Homostachydrine

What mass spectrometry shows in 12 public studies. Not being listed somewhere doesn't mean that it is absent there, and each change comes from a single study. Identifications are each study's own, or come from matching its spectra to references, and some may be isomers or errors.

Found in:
blood serum (Homo sapiens) — 4 studies
blood plasma (Mus musculus) — 2 studies
feces (Mus musculus) — 2 studies
blood serum (Homo sapiens with Plasmodium falciparum) — 1 study
blood plasma (Homo sapiens) — 1 study
blood (Mus musculus) — 1 study
CD8+ T cells (Mus musculus) — 1 study
hippocampus (Rattus norvegicus) — 1 study
cultured cells (Trypanosoma brucei brucei) — 1 study

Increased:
grain-based chow vs low-fiber purified diet, both with anti-PD-1 — feces of female C57BL/6J mice bearing subcutaneous tumors — 58× (n=6)